Title: Protein hit (hit) in Bacillus subtilis [O07513]

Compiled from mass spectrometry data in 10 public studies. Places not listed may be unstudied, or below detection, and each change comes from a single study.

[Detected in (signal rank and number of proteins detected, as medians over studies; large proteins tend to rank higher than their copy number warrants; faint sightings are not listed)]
  spores and germinating cells	no. 140 of 1500 (1 study)
  spores	no. 140 of 1300 (1 study)
  pellicle biofilm	no. 470 of 2500 (1 study)
  cultured cells	no. 400 of 1700 (6 studies, 240 to 550)

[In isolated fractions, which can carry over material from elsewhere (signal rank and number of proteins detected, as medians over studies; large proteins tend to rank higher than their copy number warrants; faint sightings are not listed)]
  cultured cells, culture medium	no. 190 of 1300 (1 study)

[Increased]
  Bacillus subtilis PY79 wild-type cells; 3% ethanol (60 min) vs untreated: 3.6-fold (n=3)
  Bacillus subtilis PY79 cells with clean deletion of rsbRA-rsbS and all other stressosome components; 3% ethanol (60 min) vs untreated, in stressosome deletion strain: 3.8-fold (n=3)
  Bacillus subtilis PY79 cells with stop codons in rsbRA and rsbS and deletion of other stressosome components; 3% ethanol (60 min) vs untreated, in rsbRA/rsbS stop-codon strain: 3-fold (n=3)
  Bacillus subtilis cultures grown in LB medium at 37 °C; 30 min at 54 °C vs before heat shock, wild type: 2.1-fold (n=3)
  Bacillus subtilis cultures grown in LB medium at 37 °C; 60 min at 54 °C vs before heat shock, wild type: 1.8-fold (n=3)
  Bacillus subtilis cultures grown in LB medium at 37 °C; 30 min at 54 °C vs before heat shock, ymcA deletion: 2.7-fold (n=3)
  Bacillus subtilis cultures grown in LB medium at 37 °C; 60 min at 54 °C vs before heat shock, ymcA deletion: 3-fold (n=3)
  Bacillus subtilis 168 cells grown in LB; transition phase vs late exponential phase, ymcA deletion: 1.6-fold (n=4)

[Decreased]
  Bacillus subtilis cultures grown in LB medium at 37 °C; ymcA deletion vs wild type, before heat shock: 2.1-fold (n=3)
  Bacillus subtilis 168 cells grown in LB; ymcA deletion vs wild type, late exponential phase: 2-fold (n=4)
  Bacillus subtilis 168 cells grown in LB; ymcA deletion vs (p)ppGpp0 parent, late exponential phase: 1.6-fold (n=4)
  pellicle biofilm of Bacillus subtilis NCIB 3610; 20 h vs 8 h of biofilm growth: 3.1-fold (n=3)
  pellicle biofilm of Bacillus subtilis NCIB 3610; 32 h vs 8 h of biofilm growth: 3.5-fold (n=3)